Title: Mus musculus Ddx23 Probable ATP-dependent RNA helicase DDX23 [D3Z0M9]

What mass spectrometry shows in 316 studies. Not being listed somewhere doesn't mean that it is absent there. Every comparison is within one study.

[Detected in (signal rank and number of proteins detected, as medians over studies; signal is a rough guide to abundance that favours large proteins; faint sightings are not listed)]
• MH22a cells: #170 of 6300 (1 study)
• spermatogonia: #170 of 4600 (1 study)
• Th17 cells: #200 of 6000 (1 study)
• lymph node T cells: #390 of 7000 (1 study)
• NSC-34 cells: #450 of 6300 (1 study)
• N9 microglia: #470 of 6300 (1 study)
• forebrain: #580 of 7600 (1 study)
• hepatoma cells: #650 of 8600 (1 study)
• LLC cells: #540 of 5500 (1 study)
• induced regulatory T cells: #460 of 3800 (1 study)
• ML-1 cells: #680 of 7000 (1 study)
• T cells: #600 of 5100 (2 studies, 530 to 670)
• B cells: #710 of 6000 (3 studies, 710 to 880)
• spleen B cells: #710 of 5900 (2 studies, 550 to 870)
• B16 cells: #700 of 5600 (1 study)
• preMegE bone marrow progenitors: #620 of 4200 (1 study)
• mIMCD-3 cells: #680 of 4700 (1 study)
• anterior presomitic mesoderm: #870 of 7500 (1 study)
• activated B cells: #890 of 7800 (2 studies, 890 to 900)
• preCFU-E bone marrow progenitors: #680 of 4400 (1 study)
• cortical astrocytes: #820 of 6500 (1 study)
• posterior presomitic mesoderm: #890 of 7400 (1 study)
• spinal cord neural stem cells: #760 of 5400 (1 study)
• somites: #910 of 7500 (1 study)
• fibroblasts: #850 of 6400 (2 studies, 810 to 880)
• lung fibroblasts: #900 of 7100 (1 study)
• head: #830 of 5800 (1 study)
• neocortex: #810 of 5100 (1 study)
• blood progenitor cells: #1000 of 8300 (1 study)
• CGR8 cells: #890 of 6000 (1 study)
• embryo: #870 of 5700 (1 study)
• naive CD8+ T cells: #810 of 4700 (2 studies, 690 to 920)
• thymus: #1100 of 8000 (1 study)
• CD4+ T cells: #980 of 6300 (8 studies, middle half 740 to 1100)
• pluripotent stem cells: #1000 of 7000 (1 study)
• kidney glomerulus: #1200 of 8800 (1 study)
• CD8+ T cells: #1000 of 6600 (8 studies, middle half 710 to 1300)
• dendritic cells: #300 of 560 (1 study)
• glomerular endothelial cells: #870 of 4000 (1 study)
• glomeruli: #1400 of 9700 (1 study)
• embryonic stem cells: #960 of 4900 (15 studies, middle half 870 to 1100)
• spinal cord stem cell cultures: #980 of 4900 (1 study)
• cytotoxic T cells: #1200 of 6600 (5 studies, 1100 to 1700)
• testis: #1100 of 5900 (5 studies, 680 to 5000)
• lineage-negative bone marrow cells: #910 of 4000 (1 study)
• KP-1 cells: #860 of 3600 (1 study)
• kidney medullary cells: #940 of 4200 (1 study)
• tail tendon: #710 of 2300 (1 study)
• bone marrow inflammatory monocytes: #1200 of 6700 (1 study)
• dorsal root ganglion macrophages: #650 of 1900 (1 study)
• Pfa1 cells: #960 of 4100 (1 study)
• primary myoblasts: #1100 of 5000 (2 studies, 760 to 1400)
• gastruloids: #1100 of 5000 (1 study)
• AML cells: #1200 of 5600 (1 study)
• cancer-associated fibroblasts: #1200 of 5500 (1 study)
• C2C12 cells: #1200 of 6100 (2 studies, 1100 to 1300)
• Th2 cells: #1300 of 7200 (2 studies, 950 to 1700)
• CT26 cells: #750 of 2100 (1 study)
• cortical neurons: #1300 of 6500 (4 studies, 500 to 2100)
• cortical cultures (Mus musculus with Human alphaherpesvirus 1): #1100 of 4100 (1 study)
• IMG microglial cells: #1500 of 7700 (2 studies, 1300 to 1600)
• orthotopic ovarian tumor: #500 of 930 (1 study)
• microglia: #1300 of 5800 (4 studies, 900 to 1500)
• MIN6 cells: #1300 of 5600 (2 studies, 620 to 1900)
• skeletal muscle endothelial cells: #480 of 810 (1 study)
• AML12 cells: #1100 of 3900 (2 studies, 860 to 1300)
• alveolar type 2 cells: #1000 of 3700 (1 study)
• spleen: #1500 of 7500 (5 studies, 720 to 2200)
• embryonic fibroblasts: #1400 of 6400 (13 studies, middle half 780 to 1600)
• marginal zone B cells: #1200 of 4900 (1 study)
• iKras PDAC cells: #1300 of 5100 (1 study)
• splenic marginal zone B cells: #1200 of 4900 (1 study)
• mesangial cells: #1000 of 3500 (1 study)
• LM3 cells: #1400 of 5800 (1 study)
• NCU10K cells: #1100 of 3600 (1 study)
• skin fibroblasts: #1300 of 5400 (1 study)
• small intestine: #1300 of 5200 (1 study)
• liver endothelial cells: #1200 of 4100 (1 study)
• hepatocytes: #1600 of 7100 (2 studies, 1400 to 1800)
• liver sinusoidal endothelial cells: #1500 of 6500 (1 study)
• lung tumor-derived cells: #820 of 1800 (1 study)
• bone marrow-derived macrophages: #1500 of 6100 (5 studies, 960 to 2300)
• KPK cells: #1200 of 3700 (1 study)
• astrocytes: #1500 of 6200 (1 study)
• embryonic cerebral cortex: #1500 of 6200 (2 studies, 1100 to 2000)
• blood basophils: #1200 of 3700 (1 study)
• naive CD4+ T cells: #1100 of 3100 (1 study)
• bEnd.3 cells: #1500 of 5600 (1 study)
• pre-B cells: #1100 of 3100 (1 study)
• bone marrow neutrophils: #1200 of 3800 (2 studies)
• peritoneal mast cells: #1400 of 4700 (1 study)
• hematopoietic progenitor cells: #1600 of 6600 (1 study)
• preosteoclasts: #1500 of 5600 (1 study)
• cortical cultures: #1400 of 4200 (1 study)
• Ba/F3 cells: #1500 of 4900 (3 studies, 1500 to 1900)
• splenic red pulp macrophages: #1700 of 6400 (1 study)
• back skin: #1300 of 3600 (1 study)
• cerebellum: #1800 of 6600 (3 studies, 1700 to 2300)
• bone marrow monocytes: #1400 of 4100 (1 study)
• cortical projection neurons: #850 of 1400 (1 study)
• cerebral microvessels: #1100 of 2300 (1 study)
• peritoneal exudate cells: #1500 of 4700 (1 study)
• lung neutrophils: #1400 of 4000 (2 studies, 1300 to 1500)
• BV-2 cells: #1500 of 4300 (4 studies, 980 to 2300)
• pancreatic cancer cells: #1900 of 7100 (1 study)
• podocytes: #1700 of 5500 (2 studies, 1200 to 2200)
• neural progenitor cells: #1800 of 6300 (1 study)
• intestinal epithelial cells: #2000 of 7300 (1 study)
• neural stem cells: #1300 of 3400 (1 study)
• nucleus pulposus: #1500 of 4300 (1 study)
• colon: #1800 of 6100 (2 studies, 1100 to 2500)
• pancreatic epithelial cells: #1700 of 5400 (1 study)
• bone marrow: #1600 of 4400 (4 studies, 1300 to 2000)
• hematopoietic stem cells: #800 of 1200 (1 study)
• forepaw: #1400 of 3500 (1 study)
• mast cells: #2000 of 6600 (1 study)
• skin: #1800 of 5400 (2 studies, 1700 to 2000)
• kidney: #2000 of 6700 (8 studies, middle half 1500 to 2900)
• glomerulus: #1800 of 5300 (2 studies, 1700 to 1900)
• EpH4 cells: #1100 of 1800 (1 study)
• immortalized macrophages: #1100 of 1900 (1 study)
• cecal submucosal edema: #1200 of 2100 (1 study)
• midbrain: #1800 of 5100 (1 study)
• immortalized bone marrow-derived macrophages: #1500 of 3200 (2 studies)
• lung: #2100 of 6300 (11 studies, middle half 1800 to 2600)
• Hoxb8 progenitor cells: #1800 of 4800 (1 study)
• 3T3-L1 adipocytes: #1500 of 3000 (1 study)
• large intestine: #2300 of 7300 (1 study)
• ileum: #2100 of 6100 (1 study)
• intestinal crypts: #1800 of 4100 (1 study)
• small intestine epithelium: #1900 of 4900 (1 study)
• brain endothelial cells: #1800 of 4300 (5 studies, 1600 to 2700)
• hippocampus: #2300 of 6700 (8 studies, middle half 2100 to 3500)
• retina: #1600 of 3100 (7 studies, 520 to 2000)
• ear dermis: #1300 of 2000 (1 study)
• osteoclasts: #1700 of 3400 (1 study)
• cultured microglia: #2400 of 7000 (1 study)
• proximal colon: #2200 of 5900 (1 study)
• skeletal muscle: #2100 of 5100 (2 studies, 1100 to 3100)
• stomach: #2500 of 7700 (3 studies, 2200 to 2800)
• blood myeloid cells: #2300 of 6000 (1 study)
• peritoneal macrophages: #2400 of 6800 (1 study)
• pelvis: #2300 of 6100 (1 study)
• aorta: #2000 of 4600 (2 studies, 700 to 3300)
• forearm bone: #2400 of 6400 (1 study)
• mini-oocytes: #2400 of 6000 (1 study)
• femur: #2400 of 6200 (1 study)
• distal colon: #2400 of 6000 (1 study)
• Hoxb8-derived macrophages: #2200 of 5100 (2 studies, 2100 to 2300)
• full-grown oocytes: #2000 of 4200 (1 study)
• heart: #2200 of 4900 (9 studies, middle half 1600 to 2500)
• liver: #2400 of 5700 (28 studies, middle half 1900 to 2700)
• intestine: #2700 of 7600 (3 studies, 2600 to 3700)
• primary neurons: #3200 of 9200 (1 study)
• pancreatic islets: #2500 of 5900 (3 studies, 2400 to 2900)
• hippocampal neurons: #2800 of 7300 (2 studies, 2600 to 3000)
• pancreas: #3000 of 7900 (1 study)
• thoracic aorta: #3000 of 7900 (1 study)
• brain: #2700 of 6300 (16 studies, middle half 2300 to 3300)
• calvaria: #2300 of 4600 (1 study)
• thalamus: #3300 of 8800 (1 study)
• Hepa 1-6 cells: #2400 of 4500 (1 study)
• reprogrammed hepatocytes: #2200 of 3800 (1 study)
• gonadal white adipocytes: #3200 of 7600 (1 study)
• Hoxb8-derived neutrophils: #2400 of 3900 (1 study)
• gonadal adipose tissue: #3100 of 6400 (1 study)
• prefrontal cortex: #2900 of 5600 (4 studies, 2700 to 3300)
• subcutaneous white adipose tissue: #3100 of 6100 (1 study)
• kidney tubules: #3100 of 6100 (2 studies, 2800 to 3400)
• cardiomyocytes: #3000 of 5500 (1 study)
• hypothalamus: #3400 of 6700 (2 studies, 3300 to 3400)
• cerebral cortex: #3400 of 6700 (4 studies, 2500 to 3600)
• right ventricle: #2900 of 4900 (1 study)
• cultured hippocampal neurons: #2800 of 4400 (1 study)
• left ventricle: #2900 of 4900 (2 studies, 2700 to 3100)
• circle of Willis: #2800 of 4000 (1 study)
• left atrium: #3500 of 5500 (1 study)
• dentate gyrus: #3300 of 4700 (1 study)
• adipose tissue: #3900 of 6500 (1 study)
• right atrium: #3600 of 5500 (1 study)
• heart left ventricle: #3500 of 5100 (1 study)

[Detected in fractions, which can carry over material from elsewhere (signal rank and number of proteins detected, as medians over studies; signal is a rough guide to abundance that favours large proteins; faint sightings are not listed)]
• liver, pericentric heterochromatin: #65 of 2100 (1 study)
• C2C12 cells, nucleus: #110 of 5800 (1 study)
• forebrain excitatory neurons, nucleus: #71 of 2100 (1 study)
• liver, nucleus: #140 of 2800 (1 study)
• embryonic stem cells, nuclear extract: #190 of 3800 (1 study)
• brain, pericentric heterochromatin: #160 of 2800 (1 study)
• early differentiated embryonic stem cells, chromatin: #220 of 4200 (1 study)
• embryonic stem cells, chromatin: #240 of 3500 (5 studies, 110 to 330)
• brain, nucleus: #240 of 3100 (1 study)
• pluripotent stem cells, chromatin: #330 of 5600 (1 study)
• leptotene/zygotene spermatocytes, chromatin: #190 of 1700 (1 study)
• epiblast stem cells, chromatin: #320 of 4000 (1 study)
• pachytene/diplotene/diakinesis spermatocytes, chromatin: #250 of 2000 (1 study)
• testis, 80S ribosomes: #200 of 1300 (1 study)
• embryonic fibroblasts, chromatin gradient fraction 2: #300 of 1900 (1 study)
• mesothelial cells, membranes: #610 of 6000 (1 study)
• embryonic stem cells, nucleus: #570 of 4200 (3 studies, 520 to 860)
• small intestinal epithelial cells, membranes: #740 of 6400 (1 study)
• iKras PDAC cells, RNA-bound proteins (OOPS interface): #430 of 2200 (1 study)
• hepatic stellate cells, membranes: #660 of 3900 (1 study)
• MH-S cells, extracellular vesicles: #860 of 4300 (1 study)
• mesothelial cells, cytosol: #910 of 4200 (1 study)
• liver, post-nuclear supernatant: #1100 of 3800 (1 study)
• small intestinal epithelial cells, cytosol: #1200 of 4900 (1 study)
• stem cells, chromatin: #1200 of 4300 (1 study)
• brain microvessels, microvascular fragments: #2500 of 9100 (1 study)

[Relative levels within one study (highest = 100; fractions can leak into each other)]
• liver pericentric heterochromatin 100, liver nucleus 37, brain pericentric heterochromatin 35, brain nucleus 24
• microglia 100, BV-2 cells 29, cultured microglia 27
• small intestine 100, bone marrow 93, spleen 83, lung 64, down to heart 28
• cerebellum 100, olfactory bulb 69, septum 62, frontal cortex 58, down to striatum 49

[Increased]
• E17 vs E15.5 — polysome fraction from neocortex of CD-1 mice — 1.8× (n=3)

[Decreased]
• 4 weeks vs 1 week of age — brain of C57BL/6J mice — 1.6× (n=9)
• 4 weeks vs 1 week of age — kidney of C57BL/6J mice — 1.7× (n=10)
• Slc33a1 knockout with empty vector vs Slc33a1 cDNA add-back — Slc33a1 knockout KPK mouse lung cancer cells — 1.5× (n=3)

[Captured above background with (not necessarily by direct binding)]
• anti-RBM5 mouse antibody pull-down vs no-antibody control, R6/2 model — brain tissue of wild-type and R6/2 Huntington's disease model mice, co-immunoprecipitation — quantified only in HD RBM5 mouse Ab (n=4)
• EdU pulse vs DMSO control, harvested immediately — streptavidin pull-downs of EdU-labelled DNA-bound proteins from murine polyomavirus-infected C57 mouse embryonic fibroblasts — 5.9× (n=5)
• mTurbo-RBM7 (10 min biotin) vs untagged cells (10 min biotin) — streptavidin pull-downs from mouse embryonic stem cells — quantified only in RBM7 10 min (n=3)
• TRF2 ChIP vs IgG ChIP — ChIP pull-downs of crosslinked chromatin from mouse liver — 4.5× (n=4)
• anti-ARGLU1 pull-down vs IgG, both vehicle-treated — RIME antibody pull-downs from mouse Neuro-2a cells — 88× (n=2)
• anti-ARGLU1 pull-down vs IgG, both dexamethasone-treated — RIME antibody pull-downs from mouse Neuro-2a cells — 77× (n=2)

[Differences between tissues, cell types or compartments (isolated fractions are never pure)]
• brain capillary fraction vs whole brain lysate — Mus musculus — 2.5× higher (n=4)
• isolated brain endothelial cells vs full brain tissue — Mus musculus — 4× higher (n=4)
• cerebellum vs frontal cortex — Mus musculus — 1.6× higher (n=8)
• kidney vs brain — Mus musculus — 1.4× higher (n=2)
• kidney vs liver, ZT4 — Mus musculus nuclear extract — 1.8× lower (n=3)
• lung vs liver, ZT7 — Mus musculus nuclear extract — 2.1× lower (n=3)
• podocytes vs endothelial cells — Mus musculus — 1.7× lower (n=5)

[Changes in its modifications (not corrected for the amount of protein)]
• S106 phosphorylation (D3Z0M9): JAK2 V617F vs wild-type JAK2, both untreated — mouse Ba/F3 pro-B cells expressing JAK2 — quantified only in WT untreated (n=4)
• S108 phosphorylation (D3Z0M9): JAK2 V617F vs wild-type JAK2, both untreated — mouse Ba/F3 pro-B cells expressing JAK2 — 2.7× lower (n=4)
• S108 phosphorylation (D3Z0M9): ruxolitinib and EPO vs EPO alone, wild-type JAK2 — mouse Ba/F3 pro-B cells expressing JAK2 — 2× lower (n=4)